## Hypsibius exemplaris BV898_10873 – WH2 domain-containing protein

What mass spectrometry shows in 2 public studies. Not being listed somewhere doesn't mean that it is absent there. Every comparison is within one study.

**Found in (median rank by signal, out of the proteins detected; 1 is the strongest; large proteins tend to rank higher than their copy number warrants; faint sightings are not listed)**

- whole organism — #81 of 2700 (1 study)
- whole body — #450 of 2000 (1 study)

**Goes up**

- 500 Gy gamma irradiation with 18 h recovery vs untreated, in whole adult Hypsibius exemplaris tardigrades: 1.6× (n=3)